## efp (Elongation factor P), Staphylococcus aureus

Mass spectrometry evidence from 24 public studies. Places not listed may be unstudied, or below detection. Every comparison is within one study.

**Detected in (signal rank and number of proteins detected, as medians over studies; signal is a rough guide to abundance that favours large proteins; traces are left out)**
- cultured cells: #160 of 1300 (22 studies, middle half 120 to 210)

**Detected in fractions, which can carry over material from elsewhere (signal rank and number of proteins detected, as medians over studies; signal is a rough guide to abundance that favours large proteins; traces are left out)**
- cultured cells, culture medium: #110 of 800 (3 studies, 90 to 130)

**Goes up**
- SS1045B (0.5 uM, 18 h) vs DMSO vehicle [culture supernatant (secretome) of methicillin-resistant Staphylococcus aureus MRSA-1369 grown in chemically defined medium]: 1.3x (n=3)

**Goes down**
- growth on bovine serum vs growth on BHI [Staphylococcus aureus JE2 (MRSA) cultures grown on agar]: 1.7x (n=5)
- growth in milk vs growth on BHI [Staphylococcus aureus JE2 (MRSA) cultures grown on agar]: 2.7x (n=5)
- TiO2 nanotube surface vs plain 3D-printed titanium surface [Staphylococcus aureus NCTC 8325 bacteria adhered to 3D-printed Ti-6Al-4V ELI surfaces for 8 h]: 1.5x (n=3)

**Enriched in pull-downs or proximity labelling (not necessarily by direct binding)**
- PL11 probe enrichment vs DMSO [probe-labelled proteins enriched from live Staphylococcus aureus USA300 TnpdxS cells]: 2.1x (n=3)

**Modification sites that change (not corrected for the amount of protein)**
- T144 phosphorylation (Q2FY41): stp deletion vs wild type, both at pH 5.5 [Staphylococcus aureus NCTC 8325 cells]: 4.5x higher (n=4)